**LDHAL6A, L-lactate dehydrogenase A-like 6A, Homo sapiens [Q6ZMR3]**

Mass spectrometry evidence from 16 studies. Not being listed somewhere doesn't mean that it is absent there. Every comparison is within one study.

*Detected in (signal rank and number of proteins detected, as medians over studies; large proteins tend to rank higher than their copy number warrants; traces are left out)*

- 2-cell embryo  #61 of 6100 (1 study)
- germinal vesicle oocytes  #63 of 6000 (1 study)
- blastocyst  #66 of 5800 (1 study)
- oocytes  #84 of 1900 (1 study)
- aortic smooth muscle cells  #390 of 5300 (1 study)
- C-33 A cells  #250 of 1400 (1 study)
- iPSC-derived neural stem cells (Homo sapiens with Zika virus)  #290 of 1500 (1 study)
- SiHa cells  #320 of 1400 (1 study)
- IMR-90 cells  #860 of 8100 (1 study)
- saliva  #430 of 1000 (1 study)
- iPSC-derived neural stem cells (Homo sapiens with Dengue virus)  #620 of 1500 (1 study)
- iPSC-derived neural stem cells  #720 of 1500 (1 study)
- tumor interstitial fluid  #1200 of 2200 (1 study)
- ACH-3P cells  #1300 of 2600 (1 study)
- osteoblasts  #3400 of 7100 (1 study)
- sperm  #3400 of 6800 (2 studies, 2800 to 3900)
- mature monocyte-derived dendritic cells  #2500 of 3800 (1 study)
- bone marrow mesenchymal stem cells  #3500 of 7100 (1 study)
- monocyte-derived mature dendritic cells  #2600 of 3900 (1 study)
- mature monocyte-derived dendritic cells (Homo sapiens with human herpesvirus 1)  #2600 of 3800 (1 study)
- osteosarcoma cells  #3700 of 7100 (1 study)
- giant cell tumor of bone cells  #4100 of 7000 (1 study)
- T-REx-293 cells  #4700 of 8900 (1 study)
- prefrontal cortex  #5500 of 8500 (1 study)

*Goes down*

- iPSC 201B7 vs parental dermal fibroblasts, in human induced pluripotent stem cells 201B7 vs human dermal fibroblasts HDF1388 in culture: 2.8× (n=3)